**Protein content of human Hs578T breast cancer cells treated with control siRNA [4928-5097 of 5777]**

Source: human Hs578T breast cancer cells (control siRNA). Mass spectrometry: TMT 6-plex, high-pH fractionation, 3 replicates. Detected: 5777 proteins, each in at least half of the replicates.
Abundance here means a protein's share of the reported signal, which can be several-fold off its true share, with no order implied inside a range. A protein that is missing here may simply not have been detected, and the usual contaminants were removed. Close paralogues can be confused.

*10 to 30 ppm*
- ACAD8 – Isobutyryl-CoA dehydrogenase, mitochondrial [Q9UKU7]
- CDK16 – Cyclin-dependent kinase 16 [Q00536]
- CIAO2B – Cytosolic iron-sulfur assembly component 2B [Q9Y3D0]
- CNOT11 – CCR4-NOT transcription complex subunit 11 [Q9UKZ1]
- COL5A3 – Collagen alpha-3(V) chain [P25940]
- FSD1 – Fibronectin type III and SPRY domain-containing protein 1 [Q9BTV5]
- HNRNPA1L2 – Heterogeneous nuclear ribonucleoprotein A1-like 2 [Q32P51]
- LCMT1 – Leucine carboxyl methyltransferase 1 [Q9UIC8]
- LPAR1 – Lysophosphatidic acid receptor 1 [Q92633]
- MED8 – Mediator of RNA polymerase II transcription subunit 8 [Q96G25]
- MPDU1 – Mannose-P-dolichol utilization defect 1 protein [A0A087WV81]
- PAG1 – Phosphoprotein associated with glycosphingolipid-enriched microdomains 1 [Q9NWQ8]
- PARG – Poly(ADP-ribose) glycohydrolase [Q86W56]
- PCNX3 – Pecanex-like protein 3 [Q9H6A9]
- PIGL – N-acetylglucosaminyl-phosphatidylinositol de-N-acetylase [Q9Y2B2]
- PPP3CB – Serine/threonine-protein phosphatase 2B catalytic subunit beta isoform [P16298]
- QSER1 – Glutamine and serine-rich protein 1 [Q2KHR3]
- SP3 – Transcription factor Sp3 [Q02447]
- SYT1 – Synaptotagmin-1 [P21579]
- TBC1D17 – TBC1 domain family member 17 [Q9HA65]
- TCEAL3 – Transcription elongation factor A protein-like 3 [Q969E4]

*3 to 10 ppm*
- A8MVJ9 – Putative histone PARylation factor 1-like
- ANGEL2 – Protein angel homolog 2 [Q5VTE6]
- APIP – Methylthioribulose-1-phosphate dehydratase [Q96GX9]
- ARL15 – ADP-ribosylation factor-like protein 15 [A0A087WUW9]
- ATP9B – Probable phospholipid-transporting ATPase IIB [O43861]
- BAP1 – Ubiquitin carboxyl-terminal hydrolase BAP1 [Q92560]
- BMP2K – BMP-2-inducible protein kinase [Q9NSY1]
- BUB1B – Mitotic checkpoint serine/threonine-protein kinase BUB1 beta [O60566]
- C1D – Nuclear nucleic acid-binding protein C1D [J3KPZ4]
- C1R – Complement C1r subcomponent [B4DPQ0]
- C9orf78 – Splicing factor C9orf78 [Q9NZ63]
- CBLL1 – E3 ubiquitin-protein ligase Hakai [Q75N03]
- CCM2 – Cerebral cavernous malformations 2 protein [Q9BSQ5]
- CDC42EP2 – Cdc42 effector protein 2 [O14613]
- CDK9 – Cyclin-dependent kinase 9 [P50750]
- CDKN2AIP – CDKN2A-interacting protein [Q9NXV6]
- CDYL – Chromodomain Y-like protein [Q9Y232]
- CEP170B – Centrosomal protein of 170 kDa protein B [J3KQR7]
- CEP250 – Centrosome-associated protein CEP250 [Q9BV73]
- CEP41 – Centrosomal protein of 41 kDa [Q9BYV8]
- CFAP298-TCP10L – CFAP298-TCP10L readthrough [H7BZW1]
- CKS2 – Cyclin-dependent kinases regulatory subunit 2 [P33552]
- CLDND1 – Claudin domain-containing protein 1 [Q9NY35]
- CLU – Clusterin [P10909]
- CNOT2 – CCR4-NOT transcription complex subunit 2 [Q9NZN8]
- COMMD10 – COMM domain-containing protein 10 [Q9Y6G5]
- CREB3L1 – Cyclic AMP-responsive element-binding protein 3-like protein 1 [Q96BA8]
- CRELD1 – Protein disulfide isomerase CRELD1 [Q96HD1]
- CRYBG3 – Very large A-kinase anchor protein [Q68DQ2]
- CSGALNACT1 – Chondroitin sulfate N-acetylgalactosaminyltransferase 1 [Q8TDX6]
- CTDNEP1 – CTD nuclear envelope phosphatase 1 [O95476]
- CYP2U1 – Cytochrome P450 2U1 [Q7Z449]
- DAAM1 – Disheveled-associated activator of morphogenesis 1 [Q9Y4D1]
- DCP1A – mRNA-decapping enzyme 1A [Q9NPI6]
- DCTPP1 – dCTP pyrophosphatase 1 [Q9H773]
- DENND10 – DENN domain-containing protein 10 [Q8TCE6]
- DERL2 – Derlin-2 [Q9GZP9]
- DHX32 – Putative pre-mRNA-splicing factor ATP-dependent RNA helicase DHX32 [Q7L7V1]
- DPY19L3 – Protein C-mannosyl-transferase DPY19L3 [Q6ZPD9]
- EDEM1 – ER degradation-enhancing alpha-mannosidase-like protein 1 [Q92611]
- EED – Polycomb protein EED [O75530]
- EP400 – E1A-binding protein p400 [Q96L91]
- ERAL1 – GTPase Era, mitochondrial [O75616]
- EVL – Ena/VASP-like protein [Q9UI08]
- EXT1 – Exostosin-1 [Q16394]
- FAM120C – Constitutive coactivator of PPAR-gamma-like protein 2 [Q9NX05]
- FBXL2 – F-box/LRR-repeat protein 2 [Q9UKC9]
- FBXO7 – F-box only protein 7 [Q9Y3I1]
- FBXO9 – F-box only protein 9 [Q9UK97]
- GFM2 – Ribosome-releasing factor 2, mitochondrial [Q969S9]
- GGPS1 – Geranylgeranyl pyrophosphate synthase [O95749]
- GPAM – Glycerol-3-phosphate acyltransferase 1, mitochondrial [Q9HCL2]
- GPD1L – Glycerol-3-phosphate dehydrogenase 1-like protein [Q8N335]
- GRB10 – Growth factor receptor-bound protein 10 [Q13322]
- HAS2 – Hyaluronan synthase 2 [Q92819]
- HCFC2 – Host cell factor 2 [Q9Y5Z7]
- HIVEP2 – Transcription factor HIVEP2 [P31629]
- HMMR – Hyaluronan mediated motility receptor [O75330]
- HTRA3 – Serine protease HTRA3 [P83110]
- HYPK – Huntingtin-interacting protein K [Q9NX55]
- IBA57 – Iron-sulfur cluster assembly factor IBA57, mitochondrial [Q5T440]
- INPP5F – Phosphatidylinositide phosphatase SAC2 [Q9Y2H2]
- ISCA2 – Iron-sulfur cluster assembly 2 homolog, mitochondrial [Q86U28]
- KCMF1 – E3 ubiquitin-protein ligase KCMF1 [Q9P0J7]
- LIMS2 – LIM and senescent cell antigen-like-containing domain protein 2 [Q7Z4I7]
- LRBA – Lipopolysaccharide-responsive and beige-like anchor protein [P50851]
- LRRC8D – Volume-regulated anion channel subunit LRRC8D [Q7L1W4]
- LTBP3 – Latent-transforming growth factor beta-binding protein 3 [Q9NS15]
- MAGI1 – Membrane-associated guanylate kinase, WW and PDZ domain-containing protein 1 [Q96QZ7]
- MAPRE3 – Microtubule-associated protein RP/EB family member 3 [Q9UPY8]
- MED4 – Mediator of RNA polymerase II transcription subunit 4 [Q9NPJ6]
- MED6 – Mediator of RNA polymerase II transcription subunit 6 [A0A087WYL7]
- MEF2D – Myocyte-specific enhancer factor 2D [Q14814]
- MEGF8 – Multiple epidermal growth factor-like domains protein 8 [Q7Z7M0]
- METTL26 – Methyltransferase-like 26 [Q96S19]
- MFGE8 – Lactadherin [Q08431]
- MFSD5 – Molybdate-anion transporter [Q6N075]
- MIOS – GATOR2 complex protein MIOS [Q9NXC5]
- MOB2 – MOB kinase activator 2 [Q70IA6]
- MTMR10 – Myotubularin-related protein 10 [Q9NXD2]
- MYL6B – Myosin light chain 6B [P14649]
- NAXD – ATP-dependent (S)-NAD(P)H-hydrate dehydratase [Q8IW45]
- NDE1 – Nuclear distribution protein nudE homolog 1 [Q9NXR1]
- NHSL1 – NHS-like protein 1 [Q5SYE7]
- NR1H2 – Oxysterols receptor LXR-beta [P55055]
- NSUN5 – 28S rRNA (cytosine-C(5))-methyltransferase [Q96P11]
- ORC5 – Origin recognition complex subunit 5 [O43913]
- P4HTM – Transmembrane prolyl 4-hydroxylase [Q9NXG6]
- PANK2 – Pantothenate kinase 2, mitochondrial [Q9BZ23]
- PCF11 – Pre-mRNA cleavage complex 2 protein Pcf11 [O94913]
- PHACTR4 – Phosphatase and actin regulator 4 [Q8IZ21]
- POLE – DNA polymerase epsilon catalytic subunit A [Q07864]
- POLR3D – DNA-directed RNA polymerase III subunit RPC4 [P05423]
- PPARD – Peroxisome proliferator-activated receptor delta [Q03181]
- PPP1CC – Serine/threonine-protein phosphatase PP1-gamma catalytic subunit [P36873]
- PPP1R37 – Protein phosphatase 1 regulatory subunit 37 [O75864]
- PRKD2 – Serine/threonine-protein kinase D2 [Q9BZL6]
- PTPN14 – Tyrosine-protein phosphatase non-receptor type 14 [Q15678]
- PTPRA – Receptor-type tyrosine-protein phosphatase alpha [P18433]
- RASA2 – Ras GTPase-activating protein 2 [Q15283]
- RASAL2 – Ras GTPase-activating protein nGAP [Q9UJF2]
- RGS10 – Regulator of G-protein signaling 10 [O43665]
- RILPL1 – RILP-like protein 1 [Q5EBL4]
- RNASEH1 – Ribonuclease H1 [O60930]
- RWDD1 – RWD domain-containing protein 1 [Q9H446]
- SAAL1 – Protein SAAL1 [E9PRZ1]
- SCML2 – Sex comb on midleg-like protein 2 [Q9UQR0]
- SEMA5A – Semaphorin-5A [Q13591]
- SETD1A – Histone-lysine N-methyltransferase SETD1A [O15047]
- SHCBP1 – SHC SH2 domain-binding protein 1 [Q8NEM2]
- SLC25A15 – Mitochondrial ornithine transporter 1 [Q9Y619]
- SLC25A40 – Mitochondrial glutathione transporter SLC25A40 [Q8TBP6]
- SLC2A6 – Solute carrier family 2, facilitated glucose transporter member 6 [Q9UGQ3]
- SLC35B3 – Adenosine 3'-phospho 5'-phosphosulfate transporter 2 [Q9H1N7]
- SLC38A7 – Sodium-coupled neutral amino acid transporter 7 [Q9NVC3]
- SLC52A2 – Solute carrier family 52, riboflavin transporter, member 2 [Q9HAB3]
- SMAP1 – Stromal membrane-associated protein 1 [Q8IYB5]
- STAMBP – STAM-binding protein [O95630]
- STEEP1 – STING ER exit protein [Q9H5V9]
- STS – Steryl-sulfatase [P08842]
- SUCO – SUN domain-containing ossification factor [Q9UBS9]
- SUZ12 – Polycomb protein SUZ12 [Q15022]
- SYS1 – Protein SYS1 homolog [Q8N2H4]
- SYT7 – Synaptotagmin-7 [O43581]
- TAF6L – TAF6-like RNA polymerase II p300/CBP-associated factor-associated factor 65 kDa subunit 6L [Q9Y6J9]
- TAOK3 – Serine/threonine-protein kinase TAO3 [Q9H2K8]
- TCAF1 – TRPM8 channel-associated factor 1 [Q9Y4C2]
- TENT4A – Terminal nucleotidyltransferase 4A [Q5XG87]
- THBS3 – Thrombospondin-3 [P49746]
- TMED8 – Protein TMED8 [Q6PL24]
- TMEM120A – Transmembrane protein 120A [A0A087X266]
- TMEM67 – Meckelin [Q5HYA8]
- TNRC6B – Trinucleotide repeat-containing gene 6B protein [Q9UPQ9]
- TRIM3 – Tripartite motif-containing protein 3 [O75382]
- TST – Thiosulfate sulfurtransferase [Q16762]
- TTC7A – Tetratricopeptide repeat protein 7A [Q9ULT0]
- TUT1 – Speckle targeted PIP5K1A-regulated poly(A) polymerase [F5H0R1]
- TXNDC11 – Thioredoxin domain-containing protein 11 [Q6PKC3]
- UBE2D2 – Ubiquitin-conjugating enzyme E2 D2 [P62837]
- WDR77 – Methylosome protein WDR77 [Q9BQA1]
- WNT5B – Protein Wnt-5b [Q9H1J7]
- WWP1 – NEDD4-like E3 ubiquitin-protein ligase WWP1 [Q9H0M0]
- WWTR1 – WW domain-containing transcription regulator protein 1 [Q9GZV5]
- ZBTB38 – Zinc finger and BTB domain-containing protein 38 [Q8NAP3]
- ZBTB47 – Zinc finger and BTB domain-containing protein 47 [Q9UFB7]
- ZCCHC3 – Zinc finger CCHC domain-containing protein 3 [Q9NUD5]
- ZCCHC8 – Zinc finger CCHC domain-containing protein 8 [Q6NZY4]
- ZGPAT – Zinc finger CCCH-type with G patch domain-containing protein [Q8N5A5]
- ZKSCAN8 – Zinc finger protein with KRAB and SCAN domains 8 [Q15776]